**Arabidopsis thaliana germinating seeds 72 hours compared with 48 hours after imbibition [1-326 of 653]**

Arabidopsis thaliana Col-0 seeds were sampled 48 and 72 hours after imbibition. Over this period the young seedling establishes and begins to photosynthesise. At the same time it draws on its remaining lipid reserves. Total protein was measured by label-free LC-MS.

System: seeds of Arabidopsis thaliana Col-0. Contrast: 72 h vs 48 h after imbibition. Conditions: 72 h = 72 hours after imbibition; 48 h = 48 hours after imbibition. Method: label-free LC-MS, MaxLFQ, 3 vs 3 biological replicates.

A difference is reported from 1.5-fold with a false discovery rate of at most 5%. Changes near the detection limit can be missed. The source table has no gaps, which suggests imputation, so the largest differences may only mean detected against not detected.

Of 1444 proteins compared, 345 were higher and 308 lower in “72 h” than in “48 h”.

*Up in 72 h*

| Gene | Protein name | Fold | Consistent replicates |
| --- | --- | --- | --- |
| BCA2 | Beta carbonic anhydrase 2, chloroplastic | 57x | 3/3 |
| GLN2 | Glutamine synthetase, chloroplastic/mitochondrial | 49x | 3/3 |
| PSAE2 | Photosystem I reaction center subunit IV B, chloroplastic | 46x | 3/3 |
| PSBO2 | Oxygen-evolving enhancer protein 1-2, chloroplastic | 41x | 3/3 |
| MLP423 | MLP-like protein 423 | 33x | 3/3 |
| At3g55800 | Sedoheptulose-1,7-bisphosphatase, chloroplastic | 24x | 3/3 |
| PSBQ1 | Oxygen-evolving enhancer protein 3-1, chloroplastic | 24x | 3/3 |
| At3g26450 | Major latex protein, putative | 21x | 3/3 |
| At5g06290 | 2-Cys peroxiredoxin BAS1-like, chloroplastic | 20x | 3/3 |
| At4g23670 | AT4G23670 protein | 18x | 3/3 |
| ACO2 | 1-aminocyclopropane-1-carboxylate oxidase 2 | 17x | 3/3 |
| LHB1B2 | Chlorophyll a-b binding protein, chloroplastic | 17x | 3/3 |
| RPS20 | Small ribosomal subunit protein bS20c | 17x | 3/3 |
| GDH3 | Glycine cleavage system H protein 3, mitochondrial | 16x | 3/3 |
| psaD1 | Photosystem I reaction center subunit II-1, chloroplastic | 15x | 3/3 |
| PSBO1 | Oxygen-evolving enhancer protein 1-1, chloroplastic | 15x | 3/3 |
| At3g63540 | Thylakoid lumenal 19 kDa protein, chloroplastic | 13x | 3/3 |
| PSAE1 | Photosystem I reaction center subunit IV A, chloroplastic | 12x | 3/3 |
| At2g44920 | Thylakoid lumenal 15 kDa protein 1, chloroplastic | 12x | 3/3 |
| ENODL15 | Early nodulin-like protein 15 | 11x | 3/3 |
| CSP41B | Chloroplast stem-loop binding protein of 41 kDa b, chloroplastic | 10x | 3/3 |
| At5g14910 | AT5g14910/F2G14_30 | 10x | 3/3 |
| RPL1 | Large ribosomal subunit protein uL1c | 9.9x | 3/3 |
| psaC | Photosystem I iron-sulfur center | 9.8x | 3/3 |
| PSBQ2 | Oxygen-evolving enhancer protein 3-2, chloroplastic | 9.6x | 3/3 |
| AT3G56240 | Copper transport protein CCH | 9.6x | 3/3 |
| SHM1 | Serine hydroxymethyltransferase 1, mitochondrial | 9.3x | 3/3 |
| PSBP1 | Oxygen-evolving enhancer protein 2-1, chloroplastic | 8.8x | 3/3 |
| ISPH | 4-hydroxy-3-methylbut-2-enyl diphosphate reductase, chloroplastic | 8.6x | 3/3 |
| At1g62000 | UPF0540 protein At1g62000 | 8.5x | 3/3 |
| PPA1 | Soluble inorganic pyrophosphatase 1 | 8.4x | 3/3 |
| PGLP1A | Phosphoglycolate phosphatase 1A, chloroplastic | 8.4x | 3/3 |
| PER45 | Peroxidase 45 | 8.3x | 3/3 |
| AT3G01500 | Beta carbonic anhydrase 1, chloroplastic | 8x | 3/3 |
| RPL6 | Large ribosomal subunit protein uL6c | 7.7x | 3/3 |
| FKBP16-3 | Peptidyl-prolyl cis-trans isomerase FKBP16-3, chloroplastic | 7.6x | 3/3 |
| ERD14 | Dehydrin ERD14 | 7.6x | 3/3 |
| CHLM | Magnesium protoporphyrin IX methyltransferase, chloroplastic | 7.4x | 3/3 |
| CP31A | 31 kDa ribonucleoprotein, chloroplastic | 7.2x | 3/3 |
| At3g05900 | Neurofilament protein-like protein | 7.1x | 3/3 |
| PPD5 | PsbP domain-containing protein 5, chloroplastic | 7.1x | 3/3 |
| At3g02730 | Thioredoxin F1, chloroplastic | 7x | 3/3 |
| AT5G13630 | Magnesium-chelatase subunit ChlH, chloroplastic | 6.9x | 3/3 |
| HEMB1 | Delta-aminolevulinic acid dehydratase 1, chloroplastic | 6.8x | 3/3 |
| LEC | Lectin-like protein LEC | 6.7x | 3/3 |
| RPL24 | Large ribosomal subunit protein uL24c | 6.5x | 3/3 |
| JAL22 | Jacalin-related lectin 22 | 6.5x | 3/3 |
| At2g30930 | Expressed protein | 6.5x | 3/3 |
| PORA | Protochlorophyllide reductase A, chloroplastic | 6.4x | 3/3 |
| AT5G16390 | Biotin carboxyl carrier protein of acetyl-CoA carboxylase 1, chloroplastic | 6.3x | 3/3 |
| At3g15360 | Thioredoxin M4, chloroplastic | 6.2x | 3/3 |
| FLA9 | Fasciclin-like arabinogalactan protein 9 | 6.2x | 3/3 |
| FLA7 | Fasciclin-like arabinogalactan protein 7 | 6.2x | 3/3 |
| AOR | NADPH-dependent alkenal/one oxidoreductase, chloroplastic | 6x | 3/3 |
| GLO1 | Glycolate oxidase 1 | 6x | 3/3 |
| LSM7 | Sm-like protein LSM7 | 6x | 3/3 |
| HEMC | Porphobilinogen deaminase, chloroplastic | 6x | 3/3 |
| At4g23680 | AT4g23680/F9D16_150 | 6x | 3/3 |
| ABCI6 | ABC transporter I family member 6, chloroplastic | 5.9x | 3/3 |
| FER1 | Ferritin-1, chloroplastic | 5.9x | 3/3 |
| rpl16 | Large ribosomal subunit protein uL16c | 5.8x | 3/3 |
| At1g09310 | T31J12.3 protein | 5.8x | 3/3 |
| rps5 | Small ribosomal subunit protein uS5c | 5.7x | 3/3 |
| At1g10590 | At1g10590/F20B24_1 | 5.7x | 3/3 |
| LTP1 | Non-specific lipid-transfer protein 1 | 5.6x | 3/3 |
| PPA6 | Soluble inorganic pyrophosphatase 6, chloroplastic | 5.5x | 3/3 |
| At5g13450 | ATP synthase subunit O, mitochondrial | 5.5x | 3/3 |
| CHLI1 | Magnesium-chelatase subunit ChlI-1, chloroplastic | 5.5x | 3/3 |
| HTH | Protein HOTHEAD | 5.4x | 3/3 |
| GSA2 | Glutamate-1-semialdehyde 2,1-aminomutase 2, chloroplastic | 5.4x | 3/3 |
| GDCST | Aminomethyltransferase, mitochondrial | 5.4x | 3/3 |
| CPEFG | Elongation factor G, chloroplastic | 5.4x | 3/3 |
| TOC159 | Translocase of chloroplast 159, chloroplastic | 5.3x | 3/3 |
| AT1G76680 | 12-oxophytodienoate reductase 1 | 5.3x | 3/3 |
| RRF | Ribosome-recycling factor, chloroplastic | 5.3x | 3/3 |
| PSRP2 | Small ribosomal subunit protein cS22 | 5.2x | 3/3 |
| RCA | Ribulose bisphosphate carboxylase/oxygenase activase, chloroplastic | 5.2x | 3/3 |
| SUFE1 | SufE-like protein 1, chloroplastic/mitochondrial | 5.2x | 3/3 |
| ACR11 | ACT domain-containing protein ACR11 | 5.2x | 3/3 |
| CFBP1 | Fructose-1,6-bisphosphatase 1, chloroplastic | 5.2x | 3/3 |
| CPN10-1 | 10 kDa chaperonin 1, chloroplastic | 5.1x | 3/3 |
| AT1G07320 | 50S ribosomal protein L4, chloroplastic | 5.1x | 3/3 |
| ANN2 | Annexin D2 | 5x | 3/3 |
| AT4G18970 | GDSL esterase/lipase At4g18970 | 5x | 3/3 |
| RPL13 | Large ribosomal subunit protein uL13c | 5x | 3/3 |
| PSB27-1 | Photosystem II repair protein PSB27-H1, chloroplastic | 5x | 3/3 |
| RPL3A | Large ribosomal subunit protein uL3c | 5x | 3/3 |
| At4g29270 | Acid phosphatase-like protein | 4.9x | 3/3 |
| GSTL3 | Glutathione S-transferase L3 | 4.9x | 3/3 |
| ATPD | ATP synthase subunit delta, chloroplastic | 4.9x | 3/3 |
| CSD2 | Superoxide dismutase [Cu-Zn] 2, chloroplastic | 4.9x | 3/3 |
| PORB | Protochlorophyllide reductase B, chloroplastic | 4.8x | 3/3 |
| AT2G21330 | Fructose-bisphosphate aldolase | 4.7x | 3/3 |
| At5g47190 | Large ribosomal subunit protein bL19cy | 4.7x | 3/3 |
| atpB | ATP synthase subunit beta, chloroplastic | 4.6x | 3/3 |
| LHCB6 | Chlorophyll a-b binding protein, chloroplastic | 4.6x | 3/3 |
| At4g39150 | AT4g39150/T22F8_50 | 4.6x | 3/3 |
| At2g44790 | Uclacyanin-2 | 4.6x | 3/3 |
| At1g04850 | F13M7.16 protein | 4.5x | 3/3 |
| GSTF6 | Glutathione S-transferase F6 | 4.5x | 3/3 |
| AT5G15230 | Gibberellin-regulated protein 4 | 4.4x | 3/3 |
| At1g29670 | GDSL esterase/lipase At1g29670 | 4.4x | 3/3 |
| FNRL | F9L1.8 protein | 4.4x | 3/3 |
| RBCS-3B | Ribulose bisphosphate carboxylase small subunit 3B, chloroplastic | 4.4x | 3/3 |
| AT3G30330 | 50S ribosomal protein L12-3, chloroplastic | 4.4x | 3/3 |
| FRO1 | NADH dehydrogenase [ubiquinone] iron-sulfur protein 4, mitochondrial | 4.4x | 3/3 |
| GAPA2 | Glyceraldehyde-3-phosphate dehydrogenase GAPA2, chloroplastic | 4.3x | 3/3 |
| AOC4 | Allene oxide cyclase 4, chloroplastic | 4.3x | 3/3 |
| RAF1.2 | Rubisco accumulation factor 1.2, chloroplastic | 4.3x | 3/3 |
| JAL33 | Jacalin-related lectin 33 | 4.2x | 3/3 |
| CP12-1 | Calvin cycle protein CP12-1, chloroplastic | 4.2x | 3/3 |
| At1g03680 | Thioredoxin M1, chloroplastic | 4.2x | 3/3 |
| RPS6 | Small ribosomal subunit protein bS6c | 4.2x | 3/3 |
| PBP1 | PYK10-binding protein 1 | 4.1x | 3/3 |
| atpE | ATP synthase epsilon chain, chloroplastic | 4.1x | 3/3 |
| PIN1 | Peptidyl-prolyl cis-trans isomerase Pin1 | 4.1x | 3/3 |
| HCF136 | Photosystem II stability/assembly factor HCF136, chloroplastic | 4.1x | 3/3 |
| RBCS-1A | Ribulose bisphosphate carboxylase small subunit 1A, chloroplastic | 4.1x | 3/3 |
| At2g21530 | At2g21530 | 4.1x | 3/3 |
| CPX1 | Coproporphyrinogen-III oxidase 1, chloroplastic | 4x | 3/3 |
| PATL1 | Patellin-1 | 4x | 3/3 |
| At2g35410 | Putative chloroplast RNA binding protein | 4x | 3/3 |
| NSP1 | Thiohydroximate-O-sulfate sulfur/sulfate-lyase (nitrile-forming) NSP1 | 4x | 3/3 |
| At5g66720 | Probable protein phosphatase 2C 80 | 3.9x | 3/3 |
| STIC2 | Nucleoid-associated protein At2g24020, chloroplastic | 3.9x | 3/3 |
| FLA8 | Fasciclin-like arabinogalactan protein 8 | 3.8x | 3/3 |
| AT5G17710 | GrpE protein homolog | 3.8x | 3/3 |
| DRT112 | Plastocyanin major isoform, chloroplastic | 3.8x | 3/3 |
| GHS1 | Ribosomal protein S21 family protein | 3.8x | 3/3 |
| At1g78850 | EP1-like glycoprotein 3 | 3.8x | 3/3 |
| CLC2 | Clathrin light chain 2 | 3.7x | 3/3 |
| CSD1 | Superoxide dismutase [Cu-Zn] 1 | 3.7x | 3/3 |
| FBA2 | Fructose-bisphosphate aldolase 2, chloroplastic | 3.7x | 3/3 |
| At1g17220 | Translation initiation factor IF-2, chloroplastic | 3.7x | 3/3 |
| RPL9 | Large ribosomal subunit protein bL9c | 3.7x | 3/3 |
| RPL21 | Large ribosomal subunit protein bL21c | 3.6x | 3/3 |
| CYTC-1 | Cytochrome c-1 | 3.6x | 3/3 |
| HEME2 | Uroporphyrinogen decarboxylase 2, chloroplastic | 3.6x | 3/3 |
| FSD2 | Superoxide dismutase [Fe] 2, chloroplastic | 3.6x | 3/3 |
| RBG5 | Glycine-rich RNA-binding protein 5, mitochondrial | 3.6x | 3/3 |
| AED3 | Aspartyl protease AED3 | 3.6x | 3/3 |
| AT5G09660 | Malate dehydrogenase | 3.6x | 3/3 |
| At3g08740 | Elongation factor P (EF-P) family protein | 3.6x | 3/3 |
| AT2G47940 | Protease Do-like 2, chloroplastic | 3.5x | 3/3 |
| At1g21670 | DPP6 amino-terminal domain protein | 3.5x | 3/3 |
| RPL15 | Large ribosomal subunit protein uL15c | 3.5x | 3/3 |
| GPX2 | Probable glutathione peroxidase 2 | 3.5x | 3/3 |
| GSTT1 | Glutathione S-transferase T1 | 3.5x | 3/3 |
| MOP10.2 | AT5g05480/MOP10_2 | 3.4x | 3/3 |
| AT3G59760 | Cysteine synthase | 3.4x | 3/3 |
| FTSZ1 | Cell division protein FtsZ homolog 1, chloroplastic | 3.4x | 3/3 |
| RPL11 | Large ribosomal subunit protein uL11c | 3.4x | 3/3 |
| At5g53140 | Probable protein phosphatase 2C 76 | 3.3x | 3/3 |
| FOLD2 | Bifunctional protein FolD 2 | 3.3x | 3/3 |
| RD19A | Cysteine protease RD19A | 3.3x | 3/3 |
| AT1G09130 | ATP-dependent Clp protease proteolytic subunit | 3.2x | 3/3 |
| NDPK2 | Nucleoside diphosphate kinase II, chloroplastic | 3.2x | 3/3 |
| GAPC2 | Glyceraldehyde-3-phosphate dehydrogenase GAPC2, cytosolic | 3.2x | 3/3 |
| SAM1 | S-adenosylmethionine synthase 1 | 3.2x | 3/3 |
| At1g32060 | Phosphoribulokinase, chloroplastic | 3.2x | 3/3 |
| RPL5 | Large ribosomal subunit protein uL5c | 3.2x | 3/3 |
| GSTF10 | Glutathione S-transferase F10 | 3.1x | 3/3 |
| RPL37AC | Large ribosomal subunit protein eL43y | 3.1x | 3/3 |

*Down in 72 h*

| Gene | Protein | Fold | Consistent replicates |
| --- | --- | --- | --- |
| HSD1 | 11-beta-hydroxysteroid dehydrogenase 1B | 58x | 3/3 |
| AT3G30190 | Oleosin 20.3 kDa | 51x | 3/3 |
| AT5G66400 | Dehydrin Rab18 | 45x | 3/3 |
| PXG1 | Peroxygenase 1 | 32x | 3/3 |
| RPL18C | Large ribosomal subunit protein eL18x | 30x | 3/3 |
| At3g01570 | Oleosin 5 | 28x | 3/3 |
| At4g25140 | Oleosin 18.5 kDa | 26x | 3/3 |
| At5g40420 | Oleosin 21.2 kDa | 25x | 3/3 |
| EM6 | Em-like protein GEA6 | 19x | 3/3 |
| AT3G51880 | High mobility group B protein 1 | 19x | 3/3 |
| RPS27D | Small ribosomal subunit protein eS27w | 16x | 3/3 |
| AT5G52300 | Low-temperature-induced 65 kDa protein | 14x | 3/3 |
| AT5G20250 | Probable galactinol--sucrose galactosyltransferase 6 | 13x | 3/3 |
| EM1 | Em-like protein GEA1 | 12x | 3/3 |
| At4g27450 | AT4g27450/F27G19_50 | 12x | 3/3 |
| HMGB4 | High mobility group B protein 4 | 12x | 3/3 |
| LEA25 | Late embryogenesis abundant domain-containing protein / LEA domain-containing protein | 11x | 3/3 |
| RABG3F | Ras-related protein RABG3f | 9.8x | 3/3 |
| At1g04560 | AWPM-19-like family protein | 9.7x | 3/3 |
| PDC2 | Pyruvate decarboxylase 2 | 8.7x | 3/3 |
| ACX4 | Acyl-coenzyme A oxidase 4, peroxisomal | 8.5x | 3/3 |
| RPS5B | Small ribosomal subunit protein uS7y | 8.3x | 3/3 |
| LACS6 | Long chain acyl-CoA synthetase 6, peroxisomal | 7.5x | 3/3 |
| PGIC | Glucose-6-phosphate isomerase, cytosolic | 7.1x | 3/3 |
| VTE4 | Tocopherol O-methyltransferase, chloroplastic | 6.9x | 3/3 |
| At3g05260 | Glucose and ribitol dehydrogenase homolog 2 | 6.7x | 3/3 |
| At4g31480 | Coatomer subunit beta-1 | 6.6x | 3/3 |
| CHC1 | Clathrin heavy chain 1 | 6.3x | 3/3 |
| CNX1 | Calnexin homolog 1 | 6.2x | 3/3 |
| GSTU5 | Glutathione S-transferase U5 | 6.1x | 3/3 |
| AT5G18380 | 40S ribosomal protein S16-3 | 6x | 3/3 |
| SUS3 | Sucrose synthase 3 | 5.7x | 3/3 |
| RAB28 | Late embryogenesis abundant protein 31 | 5.7x | 3/3 |
| RANBP1C | Ran-binding protein 1 homolog c | 5.6x | 3/3 |
| MXA21.18 | Bifunctional inhibitor/lipid-transfer protein/seed storage 2S albumin superfamily protein | 5.6x | 3/3 |
| AT3G27300 | Glucose-6-phosphate 1-dehydrogenase, cytoplasmic isoform 1 | 5.5x | 3/3 |
| AIM1 | Peroxisomal fatty acid beta-oxidation multifunctional protein AIM1 | 5.4x | 3/3 |
| TWN2 | Valine--tRNA ligase, mitochondrial 1 | 5.4x | 3/3 |
| At4g34450 | Coatomer subunit gamma | 5.3x | 3/3 |
| AT4G12290 | Amine oxidase | 5.3x | 3/3 |
| At5g26710 | Glutamate--tRNA ligase, cytoplasmic | 5.2x | 3/3 |
| At4g25580 | At4g25580/M7J2_50 | 5.2x | 3/3 |
| RPN8A | 26S proteasome non-ATPase regulatory subunit 7 homolog A | 5.1x | 3/3 |
| RPN7 | 26S proteasome non-ATPase regulatory subunit 6 homolog | 5x | 3/3 |
| MORF8 | Multiple organellar RNA editing factor 8, chloroplastic/mitochondrial | 4.9x | 3/3 |
| APM1 | Aminopeptidase M1 | 4.9x | 3/3 |
| RPS19C | Small ribosomal subunit protein eS19x | 4.8x | 3/3 |
| At4g03200 | Catalytics | 4.7x | 3/3 |
| PME36 | Probable pectinesterase/pectinesterase inhibitor 36 | 4.6x | 3/3 |
| AT3G52140 | Clustered mitochondria protein homolog | 4.6x | 3/3 |
| FSD1 | Superoxide dismutase [Fe] 1, chloroplastic | 4.6x | 3/3 |
| AAO1 | Indole-3-acetaldehyde oxidase | 4.5x | 3/3 |
| HSP70-14 | Heat shock 70 kDa protein 14 | 4.5x | 3/3 |
| RH37 | DEAD-box ATP-dependent RNA helicase 37 | 4.5x | 3/3 |
| PARP3 | Protein ADP-ribosyltransferase PARP3 | 4.5x | 3/3 |
| NQR | ARP protein | 4.3x | 3/3 |
| RH53 | DEAD-box ATP-dependent RNA helicase 53, mitochondrial | 4.3x | 3/3 |
| AT1G66070 | Eukaryotic translation initiation factor 3 subunit J | 4.3x | 3/3 |
| AT2S3 | 2S seed storage protein 3 | 4.2x | 3/3 |
| XTH25 | Probable xyloglucan endotransglucosylase/hydrolase protein 25 | 4.2x | 3/3 |
| RPN6 | 26S proteasome non-ATPase regulatory subunit 11 homolog | 4.2x | 3/3 |
| ChlADR1 | NADPH-dependent aldehyde reductase 1, chloroplastic | 4.1x | 3/3 |
| T20H2.2 | Thioredoxin superfamily protein | 4x | 3/3 |
| APP1 | Aminopeptidase P1 | 4x | 3/3 |
| At2g15010 | Probable thionin-2.3 | 3.9x | 3/3 |
| CYP19-3 | Peptidyl-prolyl cis-trans isomerase CYP19-3 | 3.8x | 3/3 |
| RPN1A | 26S proteasome non-ATPase regulatory subunit 2 homolog A | 3.8x | 3/3 |
| PDF1.1 | Defensin-like protein 13 | 3.8x | 3/3 |
| MLP31 | MLP-like protein 31 | 3.8x | 3/3 |
| SESA5 | 2S seed storage protein 5 | 3.8x | 3/3 |
| NOP5-2 | Probable nucleolar protein 5-2 | 3.7x | 3/3 |
| AT5G65720 | Cysteine desulfurase, mitochondrial | 3.7x | 3/3 |
| RPN3A | 26S proteasome non-ATPase regulatory subunit 3 homolog A | 3.7x | 3/3 |
| DTC | Mitochondrial dicarboxylate/tricarboxylate transporter DTC | 3.7x | 3/3 |
| NOP56 | Nucleolar protein 56 | 3.7x | 3/3 |
| TIF3C1 | Eukaryotic translation initiation factor 3 subunit C | 3.7x | 3/3 |
| At1g07080 | At1g07080/F10K1_15 | 3.6x | 3/3 |
| CYP83B1 | Cytochrome P450 83B1 | 3.5x | 3/3 |
| SCPL19 | Serine carboxypeptidase-like 19 | 3.5x | 3/3 |
| AVP1 | Pyrophosphate-energized vacuolar membrane proton pump 1 | 3.5x | 3/3 |
| CBP1 | At2g28790 | 3.5x | 3/3 |
| JAL36 | Jacalin-related lectin 36 | 3.4x | 3/3 |
| LEA29 | Late embryogenesis abundant protein 29 | 3.4x | 3/3 |
| PGD3 | 6-phosphogluconate dehydrogenase, decarboxylating 3, chloroplastic | 3.4x | 3/3 |
| AIG2LA | AIG2-like protein A | 3.4x | 3/3 |
| PXG2 | Peroxygenase 2 | 3.4x | 3/3 |
| CRB | 12S seed storage protein CRB | 3.4x | 3/3 |
| ALDH7B4 | Aldehyde dehydrogenase family 7 member B4 | 3.3x | 3/3 |
| BGAL3 | Beta-galactosidase 3 | 3.3x | 3/3 |
| BGLU19 | Beta-glucosidase 19 | 3.3x | 3/3 |
| RH3 | DEAD-box ATP-dependent RNA helicase 3, chloroplastic | 3.3x | 3/3 |
| GET3B | ATPase GET3B | 3.2x | 3/3 |
| CCT5 | T-complex protein 1 subunit epsilon | 3.2x | 3/3 |
| AAC1 | ADP,ATP carrier protein 1, mitochondrial | 3.2x | 3/3 |
| NAGLU | Alpha-N-acetylglucosaminidase | 3.2x | 3/3 |
| FIB2 | rRNA 2'-O-methyltransferase fibrillarin 2 | 3.2x | 3/3 |
| CCT8 | T-complex protein 1 subunit theta | 3.2x | 3/3 |
| AT2S2 | 2S seed storage protein 2 | 3.1x | 3/3 |
| IAR4 | Pyruvate dehydrogenase E1 component subunit alpha-2, mitochondrial | 3.1x | 3/3 |
| HDT2 | Histone deacetylase HDT2 | 3.1x | 3/3 |
| AGO4 | Protein argonaute 4 | 3.1x | 3/3 |
| HEXO1 | Beta-hexosaminidase 1 | 3.1x | 3/3 |
| MAP1A | Methionine aminopeptidase 1A | 3.1x | 3/3 |
| SEH | soluble epoxide hydrolase | 3x | 3/3 |
| ACO1 | Aconitate hydratase 1 | 3x | 3/3 |
| CYOP | Probable cytosolic oligopeptidase A | 3x | 3/3 |
| CRA1 | 12S seed storage protein CRA1 | 3x | 3/3 |
| TPP2 | Tripeptidyl-peptidase 2 | 3x | 3/3 |
| ACX2 | Acyl-coenzyme A oxidase 2, peroxisomal | 2.9x | 3/3 |
| APA2 | Aspartic proteinase A2 | 2.9x | 3/3 |
| KAS2 | 3-oxoacyl-[acyl-carrier-protein] synthase II, chloroplastic | 2.9x | 3/3 |
| CCT4 | T-complex protein 1 subunit delta | 2.9x | 3/3 |
| HSP17.4A | 17.4 kDa class I heat shock protein | 2.8x | 3/3 |
| AT2G21270 |  | 2.8x | 3/3 |
| SRG1 | Protein SRG1 | 2.8x | 3/3 |
| SCS | Calcium-binding EF-hand family protein | 2.8x | 3/3 |
| RPN2A | 26S proteasome non-ATPase regulatory subunit 1 homolog A | 2.8x | 3/3 |
| ECP31 | Late embryogenesis abundant protein 32 | 2.7x | 3/3 |
| SAL1 | 3'(2'),5'-bisphosphate nucleotidase 1 | 2.7x | 3/3 |
| ADF1 | Actin-depolymerizing factor 1 | 2.7x | 3/3 |
| RBP45A | Polyadenylate-binding protein RBP45A | 2.7x | 3/3 |
| SDH1-1 | Succinate dehydrogenase [ubiquinone] flavoprotein subunit 1, mitochondrial | 2.7x | 3/3 |
| At3g02760 | Histidine--tRNA ligase, cytoplasmic | 2.7x | 3/3 |
| AT2S4 | 2S seed storage protein 4 | 2.7x | 3/3 |
| F27H5_130 | Palmitoyl-protein thioesterase 1 | 2.7x | 3/3 |
| MAJ23.90 | AT5g10730/MAJ23_90 | 2.7x | 3/3 |
| At1g47980 | Desiccation-like protein | 2.7x | 3/3 |
| ATTI2 | Defensin-like protein 193 | 2.7x | 3/3 |
| DELTA-OAT | Ornithine aminotransferase, mitochondrial | 2.7x | 3/3 |
| ADH1 | Alcohol dehydrogenase class-P | 2.6x | 3/3 |
| FTSH5 | ATP-dependent zinc metalloprotease FTSH 5, chloroplastic | 2.6x | 3/3 |
| LEA | Probable dehydrin LEA | 2.6x | 3/3 |
| TRXM2 | Thioredoxin M2, chloroplastic | 2.6x | 3/3 |
| THRRS | Threonine--tRNA ligase, mitochondrial 1 | 2.6x | 3/3 |
| ATUSP | AT3g53990 | 2.6x | 3/3 |
| PPC1 | Phosphoenolpyruvate carboxylase 1 | 2.6x | 3/3 |
| SBP2 | Selenium-binding protein 2 | 2.6x | 3/3 |
| RPS16A | Small ribosomal subunit protein uS9z | 2.6x | 3/3 |
| BXL2 | Probable beta-D-xylosidase 2 | 2.6x | 3/3 |
| PYRE-F | Uridine 5'-monophosphate synthase | 2.5x | 3/3 |
| NSP2 | Thiohydroximate-O-sulfate sulfur/sulfate-lyase (nitrile-forming) NSP2 | 2.5x | 3/3 |
| AT1G48610 | Putative DNA-binding protein At1g48610 | 2.5x | 3/3 |
| CRC | 12S seed storage protein CRC | 2.5x | 3/3 |
| SYNC1 | Asparagine--tRNA ligase, cytoplasmic 1 | 2.5x | 3/3 |
| HSP70-8 | Heat shock 70 kDa protein 8 | 2.5x | 3/3 |
| NADP-ME1 | NADP-dependent malic enzyme 1 | 2.5x | 3/3 |
| At5g11420 | BIIDXI-like protein At5g11420 | 2.5x | 3/3 |
| BXL1 | Beta-D-xylosidase 1 | 2.5x | 3/3 |
| CCT3 | T-complex protein 1 subunit gamma | 2.5x | 3/3 |
| CARB | Carbamoyl phosphate synthase arginine-specific large chain, chloroplastic | 2.5x | 3/3 |
| At1g77710 | Ubiquitin-fold modifier 1 | 2.5x | 3/3 |
| RPL13AA | Large ribosomal subunit protein uL13z | 2.5x | 3/3 |
| RAF1.1 | Rubisco accumulation factor 1.1, chloroplastic | 2.5x | 3/3 |
| RPL10A | Large ribosomal subunit protein uL16z | 2.5x | 3/3 |
| At1g50380 | Prolyl endopeptidase | 2.4x | 3/3 |
| PPDK | Pyruvate, phosphate dikinase 1, chloroplastic | 2.4x | 3/3 |
| LEA7 | Late embryogenesis abundant protein 7 | 2.4x | 3/3 |
| At1g07040 | 2-oxoadipate dioxygenase/decarboxylase, chloroplastic | 2.4x | 3/3 |
| ASP1 | Aspartate aminotransferase, mitochondrial | 2.4x | 3/3 |
| EMB1027 | Arginine--tRNA ligase, chloroplastic/mitochondrial | 2.4x | 3/3 |
| GLL22 | GDSL esterase/lipase 22 | 2.4x | 3/3 |
| APX3 | L-ascorbate peroxidase 3 | 2.4x | 3/3 |
| XK2 | Xylulose kinase 2 | 2.4x | 3/3 |

Photosynthetic proteins dominate the increases: oxygen-evolving complex subunits, photosystem I subunits, light-harvesting protein, sedoheptulose-1,7-bisphosphatase, and the photorespiratory glycine cleavage H protein and SHM1. Oleosins, peroxygenase 1 and steroleosin from oil bodies fall steeply, along with the remaining LEA and Em proteins. The peroxisomal beta-oxidation enzymes ACX4 and LACS6 also decrease as lipid mobilisation winds down.